**Tlr7 (Toll-like receptor 7), Rattus norvegicus [A0A8I6AM21]**

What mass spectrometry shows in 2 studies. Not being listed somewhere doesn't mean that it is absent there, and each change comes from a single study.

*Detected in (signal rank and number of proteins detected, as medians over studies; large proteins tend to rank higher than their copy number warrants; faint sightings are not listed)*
  NR8383 cells  rank 4000 of 6000 (1 study)

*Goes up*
  lung tissue of rats | 3 h after oleic acid vs before treatment | 1.7-fold (n=3)
  rat alveolar macrophage NR8383 cells | iE-DAP (24 h) vs untreated | 1.5-fold (n=4)